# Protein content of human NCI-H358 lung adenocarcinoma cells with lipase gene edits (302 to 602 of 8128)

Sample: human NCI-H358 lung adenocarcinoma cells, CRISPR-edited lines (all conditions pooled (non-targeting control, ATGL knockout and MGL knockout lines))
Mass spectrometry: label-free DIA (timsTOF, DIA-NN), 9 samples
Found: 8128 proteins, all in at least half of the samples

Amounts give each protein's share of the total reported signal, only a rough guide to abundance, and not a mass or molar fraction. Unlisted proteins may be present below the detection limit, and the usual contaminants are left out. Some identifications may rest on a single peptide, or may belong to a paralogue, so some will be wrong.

| Gene | Name | Amount (%) | Detected in |
| --- | --- | --- | --- |
| VDAC1 | Non-selective voltage-gated ion channel VDAC1 | 0.064 | 9/9 |
| UBA1 | Ubiquitin-like modifier-activating enzyme 1 | 0.064 | 9/9 |
| CANX | Calnexin | 0.064 | 9/9 |
| ARF1 | ADP-ribosylation factor 1 | 0.064 | 9/9 |
| TPD52L2 | Tumor protein D54 | 0.064 | 9/9 |
| CAPZB | F-actin-capping protein subunit beta | 0.063 | 9/9 |
| ATP5MG | ATP synthase F(0) complex subunit g, mitochondrial | 0.063 | 9/9 |
| MRPS7 | Small ribosomal subunit protein uS7m | 0.063 | 9/9 |
| RUVBL2 | RuvB-like 2 | 0.062 | 9/9 |
| NT5E | 5'-nucleotidase | 0.062 | 9/9 |
| RPL5 | Large ribosomal subunit protein uL18 | 0.062 | 9/9 |
| AK2 | Adenylate kinase 2, mitochondrial | 0.062 | 9/9 |
| RAB7A | Ras-related protein Rab-7a | 0.061 | 9/9 |
| PSMA6 | Proteasome subunit alpha type-6 | 0.061 | 9/9 |
| MAL2 | Protein MAL2 | 0.061 | 9/9 |
| HNRNPR | Heterogeneous nuclear ribonucleoprotein R | 0.061 | 9/9 |
| KPNB1 | Importin subunit beta-1 | 0.061 | 9/9 |
| ST13 | Hsc70-interacting protein | 0.061 | 9/9 |
| PA2G4 | Proliferation-associated protein 2G4 | 0.061 | 9/9 |
| DDX3X | ATP-dependent RNA helicase DDX3X | 0.06 | 9/9 |
| MCM3 | DNA replication licensing factor MCM3 | 0.06 | 9/9 |
| DHX15 | ATP-dependent RNA helicase DHX15 | 0.06 | 9/9 |
| KRAS | GTPase KRas | 0.06 | 9/9 |
| GDI2 | Rab GDP dissociation inhibitor beta | 0.06 | 9/9 |
| AARS1 | Alanine--tRNA ligase, cytoplasmic | 0.06 | 9/9 |
| ILF2 | Interleukin enhancer-binding factor 2 | 0.059 | 9/9 |
| ACOT7 | Cytosolic acyl coenzyme A thioester hydrolase | 0.059 | 9/9 |
| UBE2N | Ubiquitin-conjugating enzyme E2 N | 0.059 | 9/9 |
| ASPH | Aspartyl/asparaginyl beta-hydroxylase | 0.059 | 9/9 |
| RPS26 | Small ribosomal subunit protein eS26 | 0.059 | 9/9 |
| KARS1 | Lysine--tRNA ligase | 0.059 | 9/9 |
| SNRPE | Small nuclear ribonucleoprotein E | 0.059 | 9/9 |
| SHMT2 | Serine hydroxymethyltransferase, mitochondrial | 0.058 | 9/9 |
| HSPH1 | Heat shock protein 105 kDa | 0.058 | 9/9 |
| MCM7 | DNA replication licensing factor MCM7 | 0.058 | 9/9 |
| TXN | Thioredoxin | 0.058 | 9/9 |
| PPM1G | Protein phosphatase 1G | 0.058 | 9/9 |
| ETF1 | Eukaryotic peptide chain release factor subunit 1 | 0.058 | 9/9 |
| RPL35A | Large ribosomal subunit protein eL33 | 0.058 | 9/9 |
| SKP1 | S-phase kinase-associated protein 1 | 0.058 | 9/9 |
| HP1BP3 | Heterochromatin protein 1-binding protein 3 | 0.057 | 9/9 |
| GSR | Glutathione reductase, mitochondrial | 0.057 | 9/9 |
| LAMP2 | Lysosome-associated membrane glycoprotein 2 | 0.057 | 9/9 |
| RPL9 | Large ribosomal subunit protein uL6 | 0.057 | 9/9 |
| UGDH | UDP-glucose 6-dehydrogenase | 0.057 | 9/9 |
| PPP2R1A | Serine/threonine-protein phosphatase 2A 65 kDa regulatory subunit A alpha isoform | 0.057 | 9/9 |
| TUBA4B | Tubulin-like protein alpha-4B | 0.056 | 6/9 |
| RPS27 | Small ribosomal subunit protein eS27 | 0.056 | 9/9 |
| RPL36 | Large ribosomal subunit protein eL36 | 0.056 | 9/9 |
| OTUB1 | Ubiquitin thioesterase OTUB1 | 0.056 | 9/9 |
| UFM1 | Ubiquitin-fold modifier 1 | 0.056 | 9/9 |
| CS | Citrate synthase, mitochondrial | 0.056 | 9/9 |
| SOD1 | Superoxide dismutase [Cu-Zn] | 0.056 | 9/9 |
| PDIA4 | Protein disulfide-isomerase A4 | 0.056 | 9/9 |
| UBE2V2 | Ubiquitin-conjugating enzyme E2 variant 2 | 0.055 | 9/9 |
| PFDN2 | Prefoldin subunit 2 | 0.055 | 9/9 |
| RPL35 | Large ribosomal subunit protein uL29 | 0.055 | 9/9 |
| MAP4 | Microtubule-associated protein 4 | 0.055 | 9/9 |
| NAMPT | Nicotinamide phosphoribosyltransferase | 0.054 | 9/9 |
| SERPINB5 | Serpin B5 | 0.054 | 9/9 |
| NACA | Nascent polypeptide-associated complex subunit alpha, muscle-specific form | 0.054 | 9/9 |
| MVP | Major vault protein | 0.054 | 9/9 |
| GSTO1 | Glutathione S-transferase omega-1 | 0.053 | 9/9 |
| SFN | 14-3-3 protein sigma | 0.053 | 9/9 |
| ISYNA1 | Inositol-3-phosphate synthase 1 | 0.053 | 9/9 |
| SUMO1 | Small ubiquitin-related modifier 1 | 0.053 | 9/9 |
| HPRT1 | Hypoxanthine-guanine phosphoribosyltransferase | 0.052 | 9/9 |
| TARS1 | Threonine--tRNA ligase 1, cytoplasmic | 0.052 | 9/9 |
| CCT5 | T-complex protein 1 subunit epsilon | 0.052 | 9/9 |
| CCT6B | T-complex protein 1 subunit zeta-2 | 0.052 | 5/9 |
| CACYBP | Calcyclin-binding protein | 0.052 | 9/9 |
| SERPINH1 | Serpin H1 | 0.052 | 9/9 |
| PSMA7 | Proteasome subunit alpha type-7 | 0.052 | 9/9 |
| FARSB | Phenylalanine--tRNA ligase beta subunit | 0.052 | 9/9 |
| SF3B1 | Splicing factor 3B subunit 1 | 0.052 | 9/9 |
| TMED10 | Transmembrane emp24 domain-containing protein 10 | 0.052 | 9/9 |
| NPM1 | Nucleophosmin | 0.052 | 9/9 |
| RAD23B | UV excision repair protein RAD23 homolog B | 0.052 | 9/9 |
| SDHB | Succinate dehydrogenase [ubiquinone] iron-sulfur subunit, mitochondrial | 0.051 | 9/9 |
| HPCAL1 | Hippocalcin-like protein 1 | 0.051 | 9/9 |
| PSMA4 | Proteasome subunit alpha type-4 | 0.051 | 9/9 |
| RBM47 | RNA-binding protein 47 | 0.051 | 9/9 |
| SERBP1 | SERPINE1 mRNA-binding protein 1 | 0.051 | 9/9 |
| RCC2 | Protein RCC2 | 0.051 | 9/9 |
| BZW1 | eIF5-mimic protein 2 | 0.051 | 9/9 |
| SRSF2 | Serine/arginine-rich splicing factor 2 | 0.05 | 9/9 |
| ACTR2 | Actin-related protein 2 | 0.05 | 9/9 |
| MCM5 | DNA replication licensing factor MCM5 | 0.05 | 9/9 |
| IQGAP1 | Ras GTPase-activating-like protein IQGAP1 | 0.05 | 9/9 |
| SUPT16H | FACT complex subunit SPT16 | 0.05 | 9/9 |
| ITGA3 | Integrin alpha-3 | 0.05 | 9/9 |
| RPS17 | Small ribosomal subunit protein eS17 | 0.05 | 9/9 |
| PGD | 6-phosphogluconate dehydrogenase, decarboxylating | 0.05 | 9/9 |
| SUB1 | Activated RNA polymerase II transcriptional coactivator p15 | 0.05 | 9/9 |
| FKBP1A | Peptidyl-prolyl cis-trans isomerase FKBP1A | 0.05 | 9/9 |
| SRSF1 | Serine/arginine-rich splicing factor 1 | 0.05 | 9/9 |
| ENSA | Alpha-endosulfine | 0.05 | 9/9 |
| LSM3 | U6 snRNA-associated Sm-like protein LSm3 | 0.05 | 9/9 |
| COX7A2 | Cytochrome c oxidase subunit 7A2, mitochondrial | 0.049 | 9/9 |
| PSMB3 | Proteasome subunit beta type-3 | 0.049 | 9/9 |
| CDC37 | Hsp90 co-chaperone Cdc37 | 0.049 | 9/9 |
| ARPC3 | Actin-related protein 2/3 complex subunit 3 | 0.049 | 9/9 |
| MATR3 | Matrin-3 | 0.049 | 9/9 |
| FKBP2 | Peptidyl-prolyl cis-trans isomerase FKBP2 | 0.049 | 9/9 |
| PDLIM5 | PDZ and LIM domain protein 5 | 0.049 | 9/9 |
| RPS20 | Small ribosomal subunit protein uS10 | 0.049 | 9/9 |
| RPL13A | Large ribosomal subunit protein uL13 | 0.049 | 9/9 |
| RPL19 | Large ribosomal subunit protein eL19 | 0.049 | 9/9 |
| LAD1 | Ladinin-1 | 0.049 | 9/9 |
| ACLY | ATP-citrate synthase | 0.048 | 9/9 |
| PTMA | Prothymosin alpha | 0.048 | 9/9 |
| TIMM13 | Mitochondrial import inner membrane translocase subunit Tim13 | 0.048 | 9/9 |
| IMMT | MICOS complex subunit MIC60 | 0.048 | 9/9 |
| RPL3 | Large ribosomal subunit protein uL3 | 0.048 | 9/9 |
| NDUFV2 | NADH dehydrogenase [ubiquinone] flavoprotein 2, mitochondrial | 0.048 | 9/9 |
| SSR1 | Translocon-associated protein subunit alpha | 0.047 | 9/9 |
| SLC25A6 | ADP/ATP translocase 3 | 0.047 | 9/9 |
| ATP2A2 | Sarcoplasmic/endoplasmic reticulum calcium ATPase 2 | 0.047 | 9/9 |
| RPL34 | Large ribosomal subunit protein eL34 | 0.047 | 9/9 |
| EIF3A | Eukaryotic translation initiation factor 3 subunit A | 0.047 | 9/9 |
| PSMC2 | 26S proteasome regulatory subunit 7 | 0.047 | 9/9 |
| NUP93 | Nuclear pore complex protein Nup93 | 0.047 | 9/9 |
| PPP2CB | Serine/threonine-protein phosphatase 2A catalytic subunit beta isoform | 0.047 | 9/9 |
| ATP5PO | ATP synthase peripheral stalk subunit OSCP, mitochondrial | 0.047 | 9/9 |
| AARS2 | Alanine--tRNA ligase, mitochondrial | 0.047 | 9/9 |
| GOT2 | Aspartate aminotransferase, mitochondrial | 0.046 | 9/9 |
| CBR1 | Carbonyl reductase [NADPH] 1 | 0.046 | 9/9 |
| S100A13 | Protein S100-A13 | 0.046 | 9/9 |
| OSTC | Oligosaccharyltransferase complex subunit OSTC | 0.046 | 9/9 |
| EIF4A3 | Eukaryotic initiation factor 4A-III | 0.046 | 9/9 |
| FUBP1 | Far upstream element-binding protein 1 | 0.046 | 9/9 |
| DDX6 | Probable ATP-dependent RNA helicase DDX6 | 0.046 | 9/9 |
| BANF1 | Barrier-to-autointegration factor | 0.046 | 9/9 |
| CTTN | Src substrate cortactin | 0.046 | 9/9 |
| SEPTIN9 | Septin-9 | 0.046 | 9/9 |
| PDLIM7 | PDZ and LIM domain protein 7 | 0.045 | 9/9 |
| DBI | Acyl-CoA-binding protein | 0.045 | 9/9 |
| SRSF9 | Serine/arginine-rich splicing factor 9 | 0.045 | 9/9 |
| RPS23 | Small ribosomal subunit protein uS12 | 0.045 | 9/9 |
| NIBAN2 | Protein Niban 2 | 0.045 | 9/9 |
| VARS1 | Valine--tRNA ligase | 0.045 | 9/9 |
| CAPN1 | Calpain-1 catalytic subunit | 0.045 | 9/9 |
| ATP1A1 | Sodium/potassium-transporting ATPase subunit alpha-1 | 0.045 | 9/9 |
| TGFBI | Transforming growth factor-beta-induced protein ig-h3 | 0.045 | 9/9 |
| TLN1 | Talin-1 | 0.045 | 9/9 |
| RBM4 | RNA-binding protein 4 | 0.045 | 9/9 |
| HMGB3 | High mobility group protein B3 | 0.045 | 9/9 |
| EIF5 | Eukaryotic translation initiation factor 5 | 0.045 | 9/9 |
| GLUD1 | Glutamate dehydrogenase 1, mitochondrial | 0.045 | 9/9 |
| PEBP1 | Phosphatidylethanolamine-binding protein 1 | 0.045 | 9/9 |
| DSG2 | Desmoglein-2 | 0.044 | 9/9 |
| HMGA1 | High mobility group protein HMG-I/HMG-Y | 0.044 | 9/9 |
| EPPK1 | Epiplakin | 0.044 | 9/9 |
| PSMA1 | Proteasome subunit alpha type-1 | 0.044 | 9/9 |
| TXNDC17 | Thioredoxin domain-containing protein 17 | 0.044 | 9/9 |
| BASP1 | Brain acid soluble protein 1 | 0.043 | 9/9 |
| U2AF2 | Splicing factor U2AF 65 kDa subunit | 0.043 | 9/9 |
| RPL38 | Large ribosomal subunit protein eL38 | 0.043 | 9/9 |
| PSMD2 | 26S proteasome non-ATPase regulatory subunit 2 | 0.043 | 9/9 |
| SRP9 | Signal recognition particle 9 kDa protein | 0.043 | 9/9 |
| PTBP1 | Polypyrimidine tract-binding protein 1 | 0.043 | 9/9 |
| SNRPD3 | Small nuclear ribonucleoprotein Sm D3 | 0.043 | 9/9 |
| DYNC1H1 | Cytoplasmic dynein 1 heavy chain 1 | 0.043 | 9/9 |
| SND1 | Staphylococcal nuclease domain-containing protein 1 | 0.043 | 9/9 |
| MCM2 | DNA replication licensing factor MCM2 | 0.043 | 9/9 |
| ACTR3 | Actin-related protein 3 | 0.043 | 9/9 |
| RSL1D1 | Ribosomal L1 domain-containing protein 1 | 0.043 | 9/9 |
| PARP1 | Poly [ADP-ribose] polymerase 1 | 0.043 | 9/9 |
| ELAVL1 | ELAV-like protein 1 | 0.043 | 9/9 |
| ADH5 | Alcohol dehydrogenase class-3 | 0.043 | 9/9 |
| RANBP1 | Ran-specific GTPase-activating protein | 0.043 | 9/9 |
| RNPEP | Aminopeptidase B | 0.043 | 9/9 |
| JPT1 | Jupiter microtubule associated homolog 1 | 0.042 | 9/9 |
| HADHB | Trifunctional enzyme subunit beta, mitochondrial | 0.042 | 9/9 |
| VDAC3 | Non-selective voltage-gated ion channel VDAC3 | 0.042 | 9/9 |
| OAT | Ornithine aminotransferase, mitochondrial | 0.042 | 9/9 |
| COTL1 | Coactosin-like protein | 0.042 | 9/9 |
| PRDX3 | Thioredoxin-dependent peroxide reductase, mitochondrial | 0.042 | 9/9 |
| DDT | D-dopachrome decarboxylase | 0.042 | 9/9 |
| VAPA | Vesicle-associated membrane protein-associated protein A | 0.042 | 9/9 |
| EPS8L2 | Epidermal growth factor receptor kinase substrate 8-like protein 2 | 0.042 | 9/9 |
| DDX21 | Nucleolar RNA helicase 2 | 0.042 | 9/9 |
| STT3A | Dolichyl-diphosphooligosaccharide--protein glycosyltransferase subunit STT3A | 0.041 | 9/9 |
| HNRNPUL2 | Heterogeneous nuclear ribonucleoprotein U-like protein 2 | 0.041 | 9/9 |
| PSMC5 | 26S proteasome regulatory subunit 8 | 0.041 | 9/9 |
| SARNP | SAP domain-containing ribonucleoprotein | 0.041 | 9/9 |
| SLC16A3 | Monocarboxylate transporter 4 | 0.041 | 9/9 |
| ATAD3A | ATPase family AAA domain-containing protein 3A | 0.041 | 9/9 |
| RALY | RNA-binding protein Raly | 0.041 | 9/9 |
| RPS11 | Small ribosomal subunit protein uS17 | 0.041 | 9/9 |
| PRMT5 | Protein arginine N-methyltransferase 5 | 0.041 | 9/9 |
| CTNNA1 | Catenin alpha-1 | 0.041 | 9/9 |
| SPTBN1 | Spectrin beta chain, non-erythrocytic 1 | 0.041 | 9/9 |
| SNRPD2 | Small nuclear ribonucleoprotein Sm D2 | 0.041 | 9/9 |
| VDAC2 | Non-selective voltage-gated ion channel VDAC2 | 0.041 | 9/9 |
| TMPO | Lamina-associated polypeptide 2, isoform alpha | 0.041 | 9/9 |
| PGRMC2 | Membrane-associated progesterone receptor component 2 | 0.041 | 9/9 |
| NANS | N-acetylneuraminate-9-phosphate synthase | 0.04 | 9/9 |
| APMAP | Adipocyte plasma membrane-associated protein | 0.04 | 9/9 |
| LRPPRC | Leucine-rich PPR motif-containing protein, mitochondrial | 0.04 | 9/9 |
| EIF4E | Eukaryotic translation initiation factor 4E | 0.04 | 9/9 |
| CDH1 | Cadherin-1 | 0.04 | 9/9 |
| AIMP2 | Aminoacyl tRNA synthase complex-interacting multifunctional protein 2 | 0.04 | 9/9 |
| MTDH | Protein LYRIC | 0.04 | 9/9 |
| NUTF2 | Nuclear transport factor 2 | 0.04 | 9/9 |
| EIF5B | Eukaryotic translation initiation factor 5B | 0.04 | 9/9 |
| SAR1B | Small COPII coat GTPase SAR1B | 0.04 | 9/9 |
| HSD17B10 | 3-hydroxyacyl-CoA dehydrogenase type-2 | 0.04 | 9/9 |
| H2BC1 | Histone H2B type 1-A | 0.04 | 9/9 |
| MRTO4 | mRNA turnover protein 4 homolog | 0.04 | 9/9 |
| LASP1 | LIM and SH3 domain protein 1 | 0.04 | 9/9 |
| UQCR10 | Cytochrome b-c1 complex subunit 9 | 0.04 | 9/9 |
| PGRMC1 | Membrane-associated progesterone receptor component 1 | 0.04 | 9/9 |
| NAP1L1 | Nucleosome assembly protein 1-like 1 | 0.04 | 9/9 |
| TOP2A | DNA topoisomerase 2-alpha | 0.04 | 9/9 |
| CCAR2 | Cell cycle and apoptosis regulator protein 2 | 0.039 | 9/9 |
| TALDO1 | Transaldolase | 0.039 | 9/9 |
| DLST | Dihydrolipoyllysine-residue succinyltransferase component of 2-oxoglutarate dehydrogenase complex, mitochondrial | 0.039 | 9/9 |
| RPL29 | Large ribosomal subunit protein eL29 | 0.039 | 9/9 |
| UBE2K | Ubiquitin-conjugating enzyme E2 K | 0.039 | 9/9 |
| ACTN1 | Alpha-actinin-1 | 0.039 | 9/9 |
| YWHAB | 14-3-3 protein beta/alpha | 0.039 | 9/9 |
| PRKCSH | Glucosidase 2 subunit beta | 0.039 | 9/9 |
| CCT2 | T-complex protein 1 subunit beta | 0.039 | 9/9 |
| SERPINB6 | Serpin B6 | 0.039 | 9/9 |
| FKBP3 | Peptidyl-prolyl cis-trans isomerase FKBP3 | 0.039 | 9/9 |
| RNH1 | Ribonuclease inhibitor | 0.039 | 9/9 |
| OCIAD2 | OCIA domain-containing protein 2 | 0.039 | 9/9 |
| PNP | Purine nucleoside phosphorylase | 0.039 | 9/9 |
| G3BP1 | Ras GTPase-activating protein-binding protein 1 | 0.039 | 9/9 |
| SAFB | Scaffold attachment factor B1 | 0.038 | 9/9 |
| PPP1CA | Serine/threonine-protein phosphatase PP1-alpha catalytic subunit | 0.038 | 9/9 |
| ARL6IP5 | PRA1 family protein 3 | 0.038 | 9/9 |
| ALDOC | Fructose-bisphosphate aldolase C | 0.038 | 9/9 |
| SPTAN1 | Spectrin alpha chain, non-erythrocytic 1 | 0.038 | 9/9 |
| PSMB1 | Proteasome subunit beta type-1 | 0.038 | 9/9 |
| DEK | Protein DEK | 0.038 | 9/9 |
| HADHA | Trifunctional enzyme subunit alpha, mitochondrial | 0.038 | 9/9 |
| HINT1 | Adenosine 5'-monophosphoramidase HINT1 | 0.038 | 9/9 |
| AKR1B1 | Aldo-keto reductase family 1 member B1 | 0.038 | 9/9 |
| PGM2 | Phosphopentomutase | 0.038 | 9/9 |
| SAP18 | Histone deacetylase complex subunit SAP18 | 0.037 | 9/9 |
| RAB6A | Ras-related protein Rab-6A | 0.037 | 9/9 |
| RHOC | Rho-related GTP-binding protein RhoC | 0.037 | 9/9 |
| RRN3 | RNA polymerase I-specific transcription initiation factor RRN3 | 0.037 | 9/9 |
| RNF34 | E3 ubiquitin-protein ligase RNF34 | 0.037 | 9/9 |
| UGP2 | UTP--glucose-1-phosphate uridylyltransferase | 0.037 | 9/9 |
| CORO1C | Coronin-1C | 0.037 | 9/9 |
| ABCE1 | ATP-binding cassette sub-family E member 1 | 0.037 | 9/9 |
| SNRPA1 | U2 small nuclear ribonucleoprotein A' | 0.037 | 9/9 |
| DHFR | Dihydrofolate reductase | 0.037 | 9/9 |
| ADSS2 | Adenylosuccinate synthetase isozyme 2 | 0.036 | 9/9 |
| PPAT | Amidophosphoribosyltransferase | 0.036 | 9/9 |
| EIF2S1 | Eukaryotic translation initiation factor 2 subunit 1 | 0.036 | 9/9 |
| UBE2M | NEDD8-conjugating enzyme Ubc12 | 0.036 | 9/9 |
| LRRC59 | Leucine-rich repeat-containing protein 59 | 0.036 | 9/9 |
| BZW2 | eIF5-mimic protein 1 | 0.036 | 9/9 |
| DHX38 | Pre-mRNA-splicing factor ATP-dependent RNA helicase PRP16 | 0.036 | 9/9 |
| SNU13 | NHP2-like protein 1 | 0.036 | 9/9 |
| PSMC1 | 26S proteasome regulatory subunit 4 | 0.036 | 9/9 |
| EIF3K | Eukaryotic translation initiation factor 3 subunit K | 0.036 | 9/9 |
| ITGB4 | Integrin beta-4 | 0.036 | 9/9 |
| SARS1 | Serine--tRNA ligase, cytoplasmic | 0.036 | 9/9 |
| EIF2S2 | Eukaryotic translation initiation factor 2 subunit 2 | 0.036 | 9/9 |
| SMARCA5 | SWI/SNF-related matrix-associated actin-dependent regulator of chromatin subfamily A member 5 | 0.036 | 9/9 |
| DR1 | Protein Dr1 | 0.035 | 9/9 |
| TMA7 | Translation machinery-associated protein 7 | 0.035 | 9/9 |
| LTA4H | Leukotriene A-4 hydrolase | 0.035 | 9/9 |
| FDPS | Farnesyl pyrophosphate synthase | 0.035 | 9/9 |
| RPL15 | Large ribosomal subunit protein eL15 | 0.035 | 9/9 |
| PRAG1 | Inactive tyrosine-protein kinase PRAG1 | 0.035 | 9/9 |
| KHSRP | Far upstream element-binding protein 2 | 0.035 | 9/9 |
| MARS1 | Methionine--tRNA ligase, cytoplasmic | 0.035 | 9/9 |
| CNPY2 | Protein canopy homolog 2 | 0.035 | 9/9 |
| HDAC1 | Histone deacetylase 1 | 0.035 | 9/9 |
| PSMD5 | 26S proteasome non-ATPase regulatory subunit 5 | 0.035 | 9/9 |
| STAT1 | Signal transducer and activator of transcription 1-alpha/beta | 0.035 | 9/9 |
| RBM39 | RNA-binding protein 39 | 0.035 | 9/9 |
| EIF3E | Eukaryotic translation initiation factor 3 subunit E | 0.035 | 9/9 |
| OXSR1 | Serine/threonine-protein kinase OSR1 | 0.035 | 9/9 |
| IPO5 | Importin-5 | 0.035 | 9/9 |
| SEPTIN7 | Septin-7 | 0.035 | 9/9 |
| ALYREF | THO complex subunit 4 | 0.035 | 9/9 |
| MRPL12 | Large ribosomal subunit protein bL12m | 0.035 | 9/9 |
| RPS24 | Small ribosomal subunit protein eS24 | 0.035 | 9/9 |
| UBE2V1 | Ubiquitin-conjugating enzyme E2 variant 1 | 0.035 | 9/9 |
| LPCAT1 | Lysophosphatidylcholine acyltransferase 1 | 0.035 | 9/9 |
| RAB1B | Ras-related protein Rab-1B | 0.035 | 9/9 |
| PFDN6 | Prefoldin subunit 6 | 0.035 | 9/9 |
| WDR77 | Methylosome protein WDR77 | 0.035 | 9/9 |
| CAD | Multifunctional protein CAD | 0.034 | 9/9 |
| CUTA | Protein CutA | 0.034 | 9/9 |
| HSPA4L | Heat shock 70 kDa protein 4L | 0.034 | 9/9 |
| EWSR1 | RNA-binding protein EWS | 0.034 | 9/9 |
| COPA | Coatomer subunit alpha | 0.034 | 9/9 |
| C1QBP | Complement component 1 Q subcomponent-binding protein, mitochondrial | 0.034 | 9/9 |
| PSMA3 | Proteasome subunit alpha type-3 | 0.034 | 9/9 |
| TRMT112 | Multifunctional methyltransferase subunit TRM112-like protein | 0.034 | 9/9 |
| GDI1 | Rab GDP dissociation inhibitor alpha | 0.034 | 9/9 |
| ASNS | Asparagine synthetase [glutamine-hydrolyzing] | 0.034 | 9/9 |
| ACSL3 | Fatty acid CoA ligase Acsl3 | 0.034 | 9/9 |